Title: Glycine max MalT-like TPR region domain-containing protein (LOC100782211)

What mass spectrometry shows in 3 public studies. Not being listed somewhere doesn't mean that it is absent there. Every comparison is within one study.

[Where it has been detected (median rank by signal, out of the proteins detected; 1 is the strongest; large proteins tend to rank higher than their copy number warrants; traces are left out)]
• radicle [no. 2000 of 3100 (1 study)]
• leaf [no. 3700 of 7200 (1 study)]
• root [no. 3300 of 5500 (1 study)]